# Drosophila melanogaster Coa7 Cytochrome c oxidase assembly factor 7 homolog

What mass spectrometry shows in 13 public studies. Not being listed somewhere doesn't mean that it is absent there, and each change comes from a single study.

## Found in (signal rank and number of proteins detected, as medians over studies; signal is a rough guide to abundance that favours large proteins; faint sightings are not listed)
• head  rank 1100 of 4600 (4 studies, 420 to 1700)
• embryo  rank 700 of 1600 (1 study)
• whole body  rank 1700 of 4900 (2 studies, 1500 to 2000)
• larva  rank 1800 of 5100 (2 studies, 1300 to 2300)
• flight muscle  rank 1200 of 2200 (1 study)
• prepupa  rank 2200 of 6900 (1 study)
• testis  rank 2200 of 5700 (1 study)
• S2R+ cells  rank 2900 of 4200 (1 study)

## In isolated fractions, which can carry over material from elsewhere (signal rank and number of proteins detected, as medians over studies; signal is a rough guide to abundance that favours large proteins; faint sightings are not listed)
• L2-4 cells, chromatin  rank 800 of 3400 (1 study)
• L2-4 cells, soluble nuclear extract  rank 850 of 3800 (1 study)
• L2-4 cells, membranes  rank 900 of 3900 (1 study)
• L2-4 cells, cytoplasm  rank 840 of 3300 (1 study)

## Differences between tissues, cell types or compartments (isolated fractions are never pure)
• Drosophila melanogaster; jump muscle vs flight muscle: 2.3× lower (n=2)